## Deubiquitinases captured by the HA-Ub-VME activity-based probe in human BT549 breast cancer cell lysate

BT549 human breast cancer cell lysate was treated with HA-Ub-VME, an HA-tagged ubiquitin carrying a C-terminal vinyl methyl ester that covalently traps the catalytic cysteine of active deubiquitinating enzymes. Probe-labelled proteins were recovered by anti-HA immunoprecipitation and compared with pull-downs from lysate without probe. This profiles which DUBs are catalytically active in these cells, among them UCHL1, the enzyme targeted by the chloroacetohydrazide inhibitors in this study.

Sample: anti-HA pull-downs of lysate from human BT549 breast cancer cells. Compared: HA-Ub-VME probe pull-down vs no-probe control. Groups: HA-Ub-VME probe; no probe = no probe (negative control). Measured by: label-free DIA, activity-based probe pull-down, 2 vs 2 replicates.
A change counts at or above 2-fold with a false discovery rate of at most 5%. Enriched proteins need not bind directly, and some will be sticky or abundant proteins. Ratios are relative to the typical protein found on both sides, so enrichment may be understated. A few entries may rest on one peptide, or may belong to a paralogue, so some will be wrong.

Of 1331 proteins tested, 44 were enriched.

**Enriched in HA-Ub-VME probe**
Gene name	Protein name	Factor	Consistent replicates	q
UCHL1	Ubiquitin carboxyl-terminal hydrolase isozyme L1	630×	2/2	7e-05
USP5	Ubiquitin carboxyl-terminal hydrolase 5	230×	2/2	4e-08
UCHL3	Ubiquitin carboxyl-terminal hydrolase isozyme L3	220×	2/2	1e-07
USP15	Ubiquitin carboxyl-terminal hydrolase 15	180×	2/2	1e-07
UCHL5	Ubiquitin carboxyl-terminal hydrolase isozyme L5	170×	2/2	4e-08
USP9X	Ubiquitin carboxyl-terminal hydrolase 9X	89×	2/2	9e-08
USP14	Ubiquitin carboxyl-terminal hydrolase 14	75×	2/2	1e-07
USP10	Ubiquitin carboxyl-terminal hydrolase 10	68×	2/2	1e-07
USP7	Ubiquitin carboxyl-terminal hydrolase 7	60×	2/2	2e-05
USP19	Ubiquitin carboxyl-terminal hydrolase 19	57×	2/2	0.002
OTUD7B	OTU domain-containing protein 7B	35×	2/2	3e-06
USP4	Ubiquitin carboxyl-terminal hydrolase 4	19×	2/2	0.003
USP24	Ubiquitin carboxyl-terminal hydrolase 24	16×	2/2	7e-06
FBLN2	Fibulin-2	3.8×	2/2	0.01
PSMG1	Proteasome assembly chaperone 1	2.9×	2/2	0.02
FLII	Protein flightless-1 homolog	2.8×	2/2	0.02
TGM2	Protein-glutamine gamma-glutamyltransferase 2	2.6×	2/2	0.04
PDLIM5	PDZ and LIM domain protein 5	2.6×	2/2	0.002
RAB32	Ras-related protein Rab-32	2.6×	2/2	0.03
USP38	Ubiquitin carboxyl-terminal hydrolase 38	2.6×	2/2	0.002
PRPSAP2	Phosphoribosyl pyrophosphate synthase-associated protein 2	2.3×	2/2	0.02
MAGT1	Dolichyl-diphosphooligosaccharide--protein glycosyltransferase subunit MAGT1	2.1×	2/2	0.03
PFKL	ATP-dependent 6-phosphofructokinase, liver type	2.1×	2/2	0.04
MAP3K20	Mitogen-activated protein kinase kinase kinase 20	2.1×	2/2	0.04
DLD	Dihydrolipoyl dehydrogenase, mitochondrial	2×	2/2	0.04
ADAM9	Disintegrin and metalloproteinase domain-containing protein 9	2×	2/2	0.02

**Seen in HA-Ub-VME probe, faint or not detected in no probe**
Gene	Name	Replicates detected
USP8	Ubiquitin carboxyl-terminal hydrolase 8	2/2
OTUD6B	Deubiquitinase OTUD6B	2/2
USP28	Ubiquitin carboxyl-terminal hydrolase 28	2/2
USP40	Ubiquitin carboxyl-terminal hydrolase 40	2/2
VCPIP1	Deubiquitinating protein VCPIP1	2/2
USP48	Ubiquitin carboxyl-terminal hydrolase 48	2/2
USP12	Ubiquitin carboxyl-terminal hydrolase 12	2/2
USP37	Ubiquitin carboxyl-terminal hydrolase 37	2/2
USP33	Ubiquitin carboxyl-terminal hydrolase 33	2/2
JOSD2	Josephin-2	2/2
USP36	Ubiquitin carboxyl-terminal hydrolase 36	2/2
USP35	Ubiquitin carboxyl-terminal hydrolase 35	2/2
BAP1	Ubiquitin carboxyl-terminal hydrolase BAP1	2/2
USP22	Ubiquitin carboxyl-terminal hydrolase 22	2/2
MINDY4	Probable ubiquitin carboxyl-terminal hydrolase MINDY-4	2/2
OTUB2	Ubiquitin thioesterase OTUB2	2/2
MINDY3	Ubiquitin carboxyl-terminal hydrolase MINDY-3	2/2
USP30	Ubiquitin carboxyl-terminal hydrolase 30	2/2

UCHL1 is the most strongly enriched protein, followed by other UCH- and USP-family enzymes, and the OTU and Josephin families are also represented (OTUD7B, OTUD6B, VCPIP1, JOSD2). Many DUBs were not detected in the no-probe control at all. Non-DUB rows with only two- to four-fold enrichment, such as FBLN2, TGM2 or PFKL, are probably nonspecific binders.